**SNX2, Sorting nexin-2, Macaca fascicularis [P0C220]**

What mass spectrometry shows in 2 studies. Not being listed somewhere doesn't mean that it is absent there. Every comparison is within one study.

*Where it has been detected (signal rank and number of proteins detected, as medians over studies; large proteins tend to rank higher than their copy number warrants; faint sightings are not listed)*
  spinal cord; #1700 of 5200 (1 study)
  cerebral cortex; #1700 of 5300 (1 study)
  liver; #2700 of 4300 (1 study)